# Oreochromis niloticus RPS20 Small ribosomal subunit protein uS10

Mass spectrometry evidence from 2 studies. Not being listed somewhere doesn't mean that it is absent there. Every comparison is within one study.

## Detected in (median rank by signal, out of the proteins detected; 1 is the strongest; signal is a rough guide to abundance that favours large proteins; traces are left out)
* kidney  no. 520 of 1100 (1 study)
* sperm  no. 1000 of 2700 (1 study)

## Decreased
* 32 °C vs 28 °C for 120 days [sperm of adult male Nile tilapia]: 2.1-fold (n=6)